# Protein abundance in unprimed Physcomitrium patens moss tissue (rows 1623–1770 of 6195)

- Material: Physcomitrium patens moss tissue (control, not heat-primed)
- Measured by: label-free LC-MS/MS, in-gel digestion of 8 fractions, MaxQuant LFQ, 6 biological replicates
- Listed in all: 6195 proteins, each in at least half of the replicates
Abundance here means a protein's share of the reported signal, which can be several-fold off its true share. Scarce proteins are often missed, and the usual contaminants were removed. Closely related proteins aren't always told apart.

| Rank | Gene | Accession | Description | Matched species | Amount (ppm) | Detected in |
| --- | --- | --- | --- | --- | --- | --- |
| 1623 | PHYPADRAFT_111698 | A9RCP9 | Carboxypeptidase | Physcomitrella patens | 48 | 6/6 |
| 1624 | PHYPADRAFT_220069 | A9T986 | non-specific serine/threonine protein kinase | Physcomitrium patens | 48 | 6/6 |
| 1625 | PHYPADRAFT_15580 | A9T6T1 | Pectinesterase | Physcomitrella patens | 48 | 6/6 |
| 1626 | PHYPADRAFT_117812 | A9RQN2 | Predicted protein | Physcomitrella patens | 48 | 6/6 |
| 1627 | PHYPADRAFT_165030 | A9SIC8 | Uncharacterized protein | Physcomitrium patens | 48 | 6/6 |
| 1628 | PHYPADRAFT_115542 | A9RJU6 | 40S ribosomal protein S24 | Physcomitrella patens | 48 | 6/6 |
| 1629 | PHYPADRAFT_66246 | A9RI02 | Predicted protein | Physcomitrella patens | 48 | 6/6 |
| 1630 | CPK1 | A7X9K6 | Calcium-dependent protein kinase | Physcomitrium patens | 48 | 6/6 |
| 1631 | PHYPADRAFT_154932 | A9U2W0 | Predicted protein | Physcomitrella patens | 48 | 6/6 |
| 1632 | PHYPADRAFT_152506 | A9TY68 | Predicted protein | Physcomitrella patens | 48 | 6/6 |
| 1633 | PHYPADRAFT_233881 | A9SRQ5 | Uncharacterized protein | Physcomitrium patens | 48 | 6/6 |
| 1634 | PHYPADRAFT_107287 | A9T0E2 | Thiaminase-2/PQQC domain-containing protein | Physcomitrium patens | 48 | 6/6 |
| 1635 | PHYPADRAFT_215021 | A9SRQ9 | Cytochrome c domain-containing protein | Physcomitrium patens | 47 | 6/6 |
| 1636 | PHYPADRAFT_191780 | A9T5F3 | ER membrane protein complex subunit 7 beta-sandwich domain-containing protein | Physcomitrium patens | 47 | 6/6 |
| 1637 | PHYPADRAFT_139672 | A9T3I8 | Predicted protein | Physcomitrella patens | 47 | 6/6 |
| 1638 | PHYPADRAFT_199459 | A9TYC8 | Predicted protein | Physcomitrella patens | 47 | 6/6 |
| 1639 | PHYPADRAFT_204058 | A9RMZ1 | SCP2 domain-containing protein | Physcomitrium patens | 47 | 6/6 |
| 1640 | PHYPADRAFT_34373 | A9T1J3 | Predicted protein | Physcomitrella patens | 47 | 6/6 |
| 1641 | PHYPADRAFT_110085 | A9STW5 | Mitochondrial glycoprotein | Physcomitrium patens | 47 | 6/6 |
| 1642 | PHYPADRAFT_172747 | A9TYU5 | Predicted protein | Physcomitrella patens | 47 | 6/6 |
| 1643 | PHYPADRAFT_160611 | A9RRK1 | Predicted protein | Physcomitrella patens | 47 | 6/6 |
| 1644 | PHYPADRAFT_64895 | A9RE44 | ATP-dependent Clp protease proteolytic subunit | Physcomitrella patens | 47 | 6/6 |
| 1645 | ALDH7A | A9TIC4 | Antiquitin | Physcomitrium patens | 47 | 6/6 |
| 1646 | PHYPADRAFT_159434 | A9RJF5 | Predicted protein | Physcomitrella patens | 46 | 6/6 |
| 1647 | PHYPADRAFT_6306 | A9S283 | Predicted protein | Physcomitrella patens | 46 | 6/6 |
| 1648 | PHYPADRAFT_146489 | A9TJH9 | L-lactate dehydrogenase | Physcomitrella patens | 46 | 6/6 |
| 1649 | PHYPADRAFT_33800 | A9TJF9 | Predicted protein | Physcomitrella patens | 46 | 6/6 |
| 1650 | PHYPADRAFT_208338 | A9S3S9 | ATP citrate synthase | Physcomitrium patens | 46 | 6/6 |
| 1651 | PHYPADRAFT_170642 | A9TKW2 | Protein RER1 | Physcomitrium patens | 46 | 6/6 |
| 1652 | PHYPADRAFT_142289 | A9T9M8 | Predicted protein | Physcomitrella patens | 46 | 6/6 |
| 1653 | PHYPADRAFT_167699 | A9T2I3 | Tubby C-terminal domain-containing protein | Physcomitrium patens | 46 | 6/6 |
| 1654 | PHYPADRAFT_128528 | A9SEL3 | Predicted protein | Physcomitrella patens | 46 | 6/6 |
| 1655 | PHYPADRAFT_168583 | A9T869 | Acetolactate synthase | Physcomitrium patens | 46 | 6/6 |
| 1656 | PHYPADRAFT_47558 | A9T9M7 | Predicted protein | Physcomitrella patens | 46 | 6/6 |
| 1657 | PHYPADRAFT_128722 | A9SF85 | Predicted protein | Physcomitrella patens | 46 | 6/6 |
| 1658 | PHYPADRAFT_126629 | A9SA83 | Predicted protein | Physcomitrella patens | 46 | 6/6 |
| 1659 | PHYPADRAFT_78671 | A9SFJ9 | 14-3-3 domain-containing protein | Physcomitrium patens | 46 | 6/6 |
| 1660 | PHYPADRAFT_127293 | A9SC50 | Predicted protein | Physcomitrella patens | 46 | 6/6 |
| 1661 | PHYPADRAFT_197877 | A9TSS9 | NADP-dependent oxidoreductase domain-containing protein | Physcomitrium patens | 46 | 6/6 |
| 1662 | PHYPADRAFT_171916 | A9TTU4 | Predicted protein | Physcomitrella patens | 45 | 6/6 |
| 1663 | PHYPADRAFT_183387 | A9SCF4 | Predicted protein | Physcomitrella patens | 45 | 6/6 |
| 1664 | PHYPADRAFT_152870 | A9TYZ9 | Predicted protein | Physcomitrella patens | 45 | 6/6 |
| 1665 | PHYPADRAFT_212126 | A9SGM3 | Large ribosomal subunit protein uL10c | Physcomitrium patens | 45 | 6/6 |
| 1666 | PHYPADRAFT_185556 | A9SJ82 | Predicted protein | Physcomitrella patens | 45 | 6/6 |
| 1667 | PHYPADRAFT_169834 | A9TFT4 | Predicted protein | Physcomitrella patens | 45 | 6/6 |
| 1668 | PHYPADRAFT_222931 | A9TJL4 | Rhodanese domain-containing protein | Physcomitrium patens | 45 | 6/6 |
| 1669 | PHYPADRAFT_134377 | A9SS28 | Predicted protein | Physcomitrella patens | 45 | 6/6 |
| 1670 | PHYPADRAFT_193338 | A9TB50 | Mitochondrial Rho GTPase | Physcomitrium patens | 45 | 6/6 |
| 1671 | PHYPADRAFT_106802 | A9SP33 | Cytochrome c oxidase subunit Vb | Physcomitrium patens | 45 | 6/6 |
| 1672 | PHYPADRAFT_88426 | A9T5Q1 | Predicted protein | Physcomitrella patens | 45 | 6/6 |
| 1673 | PHYPADRAFT_151231 | A9TV83 | Predicted protein | Physcomitrella patens | 45 | 6/6 |
| 1674 | PHYPADRAFT_107636 | A9T7V8 | Uncharacterized protein | Physcomitrium patens | 45 | 6/6 |
| 1675 | Arl1A2 | A9SGZ8 | Arl1-family small GTPase | Physcomitrium patens | 45 | 6/6 |
| 1676 | PHYPADRAFT_25674 | A9RYV9 | ATP-dependent Clp protease proteolytic subunit | Physcomitrella patens | 45 | 6/6 |
| 1677 | PHYPADRAFT_159611 | A9RKB5 | Transmembrane protein 256 homolog | Physcomitrium patens | 45 | 6/6 |
| 1678 | PHYPADRAFT_177082 | A9RQ25 | Predicted protein | Physcomitrella patens | 45 | 6/6 |
| 1679 | PHYPADRAFT_227125 | A9U090 | Predicted protein | Physcomitrella patens | 45 | 6/6 |
| 1680 | PHYPADRAFT_135304 | A9STZ7 | Predicted protein | Physcomitrella patens | 45 | 6/6 |
| 1681 | HEMB | Q43058 | Delta-aminolevulinic acid dehydratase, chloroplastic | Physcomitrium patens | 45 | 6/6 |
| 1682 | PHYPADRAFT_131728 | A9SL58 | Predicted protein | Physcomitrella patens | 45 | 6/6 |
| 1683 | ppabcc5 | A9SQV3 | ATP-binding cassette transporter, subfamily C, member 5, group MRP protein PpABCC5 | Physcomitrella patens | 45 | 6/6 |
| 1684 | PHYPADRAFT_150439 | A9TTP4 | Predicted protein | Physcomitrella patens | 45 | 6/6 |
| 1685 | PHYPADRAFT_160036 | A9RMX0 | Sm domain-containing protein | Physcomitrium patens | 45 | 6/6 |
| 1686 | PHYPADRAFT_148985 | A9TQB7 | Predicted protein | Physcomitrella patens | 45 | 6/6 |
| 1687 | PHYPADRAFT_168364 | A9T6J9 | ATPase ASNA1 homolog | Physcomitrium patens | 45 | 6/6 |
| 1688 | PHYPADRAFT_30590 | A9U5A4 | Acylamino-acid-releasing enzyme | Physcomitrium patens | 45 | 6/6 |
| 1689 | PHYPADRAFT_214053 | A9SN90 | Cytochrome b5 heme-binding domain-containing protein | Physcomitrium patens | 45 | 6/6 |
| 1690 | VAMP71A3 | A9S6X1 | R-SNARE, VAMP71-family | Physcomitrium patens | 45 | 6/6 |
| 1691 | PHYPADRAFT_172263 | A9TVU7 | Predicted protein | Physcomitrella patens | 45 | 6/6 |
| 1692 | PHYPADRAFT_162400 | A9S263 | LHC-related protein | Physcomitrium patens | 45 | 6/6 |
| 1693 | PHYPADRAFT_155379 | A9U3C9 | Predicted protein | Physcomitrium patens | 44 | 6/6 |
| 1694 | PHYPADRAFT_17560 | A9SH05 | Predicted protein | Physcomitrella patens | 44 | 6/6 |
| 1695 | PHYPADRAFT_167379 | A9T013 | Predicted protein | Physcomitrella patens | 44 | 6/6 |
| 1696 | PHOTB1 | Q6BCT8 | PHOTB1 phototropin B1 blue light photoreceptor | Physcomitrium patens | 44 | 6/6 |
| 1697 | PHYPADRAFT_172675 | A9TYF2 | Uncharacterized protein | Physcomitrium patens | 44 | 6/6 |
| 1698 | PHYPADRAFT_60941 | A9TS82 | Uncharacterized protein | Physcomitrium patens | 44 | 6/6 |
| 1699 | PHYPADRAFT_170763 | A9TLK5 | Photosystem II 5 kDa protein, chloroplastic | Physcomitrium patens | 44 | 5/6 |
| 1700 | PHYPADRAFT_162594 | A9S3B2 | Lipoyl-binding domain-containing protein | Physcomitrium patens | 44 | 6/6 |
| 1701 | PHYPADRAFT_139162 | A9T285 | Predicted protein | Physcomitrella patens | 44 | 6/6 |
| 1702 | PHYPADRAFT_210141 | A9SA45 | Uncharacterized protein | Physcomitrella patens | 44 | 6/6 |
| 1703 | PHYPADRAFT_135694 | A9SV12 | Predicted protein | Physcomitrella patens | 44 | 6/6 |
| 1704 | PHYPADRAFT_223615 | A9TMD6 | Predicted protein | Physcomitrella patens | 44 | 6/6 |
| 1705 | PHYPADRAFT_133553 | A9SQJ1 | Predicted protein | Physcomitrella patens | 44 | 6/6 |
| 1706 | PHYPADRAFT_133264 | A9SPR1 | Predicted protein | Physcomitrella patens | 44 | 6/6 |
| 1707 | PHYPADRAFT_145734 | A9THM6 | Predicted protein | Physcomitrella patens | 44 | 6/6 |
| 1708 | PHYPADRAFT_216156 | A9SVK7 | Predicted protein | Physcomitrella patens | 44 | 6/6 |
| 1709 | PHYPADRAFT_212685 | A9SIJ8 | Peptidyl-prolyl cis-trans isomerase | Physcomitrium patens | 44 | 6/6 |
| 1710 | PHYPADRAFT_163322 | A9S7Q3 | 40S ribosomal protein S19 | Physcomitrium patens | 44 | 6/6 |
| 1711 | PHYPADRAFT_55333 | A9RI00 | Predicted protein | Physcomitrella patens | 44 | 6/6 |
| 1712 | PHYPADRAFT_168863 | A9TA20 | Cytochrome b561 and DOMON domain-containing protein | Physcomitrium patens | 44 | 6/6 |
| 1713 | PHYPADRAFT_166852 | A9SVW8 | ornithine aminotransferase | Physcomitrium patens | 44 | 6/6 |
| 1714 | PHYPADRAFT_143267 | A9TBR6 | Predicted protein | Physcomitrella patens | 44 | 6/6 |
| 1715 | PHYPADRAFT_143194 | A9TBP2 | Predicted protein | Physcomitrella patens | 44 | 6/6 |
| 1716 | PHYPADRAFT_175112 | A9RHY9 | Gfo/Idh/MocA-like oxidoreductase N-terminal domain-containing protein | Physcomitrium patens | 44 | 6/6 |
| 1717 | PHYPADRAFT_235605 | A9T250 | Trehalose-6-phosphate synthase | Physcomitrella patens | 44 | 6/6 |
| 1718 | PHYPADRAFT_223344 | A9TL88 | Nucleoside phosphorylase domain-containing protein | Physcomitrium patens | 43 | 6/6 |
| 1719 | PHYPADRAFT_138708 | A9T121 | Predicted protein | Physcomitrella patens | 43 | 6/6 |
| 1720 | PHYPADRAFT_110204 | A9T4B5 | GrpE protein homolog | Physcomitrium patens | 43 | 6/6 |
| 1721 | PHYPADRAFT_213747 | A9SLV6 | PITH domain-containing protein | Physcomitrium patens | 43 | 6/6 |
| 1722 | PHYPADRAFT_130451 | A9SIZ5 | Predicted protein | Physcomitrella patens | 43 | 6/6 |
| 1723 | PHYPADRAFT_186985 | A9SP21 | Predicted protein | Physcomitrella patens | 43 | 6/6 |
| 1724 | ppabci10 | A9TZV0 | ATP-binding cassette transporter, subfamily I, member 10, ABC component protein PpABCI10 | Physcomitrella patens | 43 | 6/6 |
| 1725 | PHYPADRAFT_26514 | A9S027 | Predicted protein | Physcomitrella patens | 43 | 6/6 |
| 1726 | PHYPADRAFT_180928 | A9S3T7 | Peroxidase | Physcomitrium patens | 43 | 6/6 |
| 1727 | PHYPADRAFT_184382 | A9SFI2 | ER membrane protein complex subunit 1 | Physcomitrium patens | 43 | 6/6 |
| 1728 | PHYPADRAFT_117182 | A9RNS5 | Predicted protein | Physcomitrella patens | 43 | 6/6 |
| 1729 | PHYPADRAFT_144932 | A9TFS2 | Predicted protein | Physcomitrella patens | 43 | 6/6 |
| 1730 | PHYPADRAFT_191463 | A9T469 | 40S ribosomal protein S8 | Physcomitrium patens | 43 | 6/6 |
| 1731 | P61626xps | P61626xps |  |  | 43 | 6/6 |
| 1732 | PHYPADRAFT_198811 | A9TVZ3 | F-box domain-containing protein | Physcomitrium patens | 43 | 6/6 |
| 1733 | PHYPADRAFT_149716 | A9TS85 | Predicted protein | Physcomitrella patens | 43 | 6/6 |
| 1734 | PHYPADRAFT_200499 | A9U297 | Peroxidase | Physcomitrium patens | 43 | 6/6 |
| 1735 | PHYPADRAFT_173479 | A9U3L0 | Predicted protein | Physcomitrella patens | 43 | 6/6 |
| 1736 | PHYPADRAFT_121194 | A9RY84 | Predicted protein | Physcomitrella patens | 43 | 6/6 |
| 1737 | PHYPADRAFT_24633 | A9RRA2 | Predicted protein | Physcomitrella patens | 42 | 6/6 |
| 1738 | PHYPADRAFT_176185 | A9RLI7 | CpSecY | Physcomitrium patens | 42 | 6/6 |
| 1739 | PHYPADRAFT_119721 | A9RVC7 | Uncharacterized protein | Physcomitrella patens | 42 | 6/6 |
| 1740 | PHYPADRAFT_170793 | A9TLX8 | VOC domain-containing protein | Physcomitrium patens | 42 | 6/6 |
| 1741 | PHYPADRAFT_169297 | A9TCH7 | Chlororespiratory reduction 42 | Physcomitrium patens | 42 | 6/6 |
| 1742 | PHYPADRAFT_214955 | A9SRJ6 | non-specific serine/threonine protein kinase | Physcomitrium patens | 42 | 6/6 |
| 1743 | PHYPADRAFT_45095 | A9TIX6 | Predicted protein | Physcomitrella patens | 42 | 6/6 |
| 1744 | PHYPADRAFT_155889 | A9U459 | Predicted protein | Physcomitrella patens | 42 | 6/6 |
| 1745 | PHYPADRAFT_132935 | A9SNU8 | Predicted protein | Physcomitrella patens | 42 | 6/6 |
| 1746 | PHYPADRAFT_94056 | A9TKT0 | Predicted protein | Physcomitrella patens | 42 | 6/6 |
| 1747 | PHYPADRAFT_232568 | A9SR15 | Predicted protein | Physcomitrella patens | 42 | 6/6 |
| 1748 | PHYPADRAFT_18616 | A9T2E4 | Predicted protein | Physcomitrella patens | 42 | 6/6 |
| 1749 | PHYPADRAFT_64434 | A9RC85 | Proteasome subunit alpha type | Physcomitrium patens | 42 | 6/6 |
| 1750 | PHYPADRAFT_126303 | A9S9P0 | Uncharacterized protein | Physcomitrella patens | 42 | 6/6 |
| 1751 | PHYPADRAFT_129339 | A9SG46 | Predicted protein | Physcomitrella patens | 42 | 6/6 |
| 1752 | NRH1 | A9TXA6 | Nucleoside N-ribohydrolase 1 | Physcomitrium patens | 42 | 6/6 |
| 1753 | PHYPADRAFT_211424 | A9SED3 | Predicted protein | Physcomitrella patens | 42 | 6/6 |
| 1754 | PHYPADRAFT_216581 | A9SWT3 | Uncharacterized protein | Physcomitrium patens | 42 | 6/6 |
| 1755 | PHYPADRAFT_227948 | A9U397 | 40S ribosomal protein S4 | Physcomitrium patens | 42 | 6/6 |
| 1756 | NFA1501 | A9TVZ4 | Nucleosome assembly protein family | Physcomitrium patens | 42 | 6/6 |
| 1757 | PHYPADRAFT_186186 | A9SLB4 | Predicted protein | Physcomitrella patens | 42 | 6/6 |
| 1758 | PHYPADRAFT_129878 | A9SHC0 | Serine hydroxymethyltransferase | Physcomitrella patens | 41 | 6/6 |
| 1759 | PHYPADRAFT_128576 | A9SEZ0 | Predicted protein | Physcomitrella patens | 41 | 6/6 |
| 1760 | PHYPADRAFT_163266 | A9S7G4 | Predicted protein | Physcomitrella patens | 41 | 6/6 |
| 1761 | PHYPADRAFT_122983 | A9S267 | Predicted protein | Physcomitrella patens | 41 | 6/6 |
| 1762 | PHYPADRAFT_158602 | A9RDE3 | Predicted protein | Physcomitrella patens | 41 | 6/6 |
| 1763 | PHYPADRAFT_110733 | A9RBB5 | UspA domain-containing protein | Physcomitrium patens | 41 | 6/6 |
| 1764 | PHYPADRAFT_165067 | A9SI59 | Uncharacterized protein | Physcomitrium patens | 41 | 6/6 |
| 1765 | PHYPADRAFT_143068 | A9TBF0 | Predicted protein | Physcomitrella patens | 41 | 6/6 |
| 1766 | PHYPADRAFT_119475 | A9RU69 | Uncharacterized protein | Physcomitrella patens | 41 | 6/6 |
| 1767 | PHYPADRAFT_224348 | A9TQ45 | Uncharacterized protein | Physcomitrium patens | 41 | 6/6 |
| 1768 | PHYPADRAFT_136325 | A9SWB0 | Predicted protein | Physcomitrella patens | 41 | 6/6 |
| 1769 | MPK4a | A9T142 | Mitogen-activated protein kinase 4a | Physcomitrium patens | 41 | 6/6 |
| 1770 | PHYPADRAFT_228333 | A9U4Y1 | W2 domain-containing protein | Physcomitrium patens | 41 | 6/6 |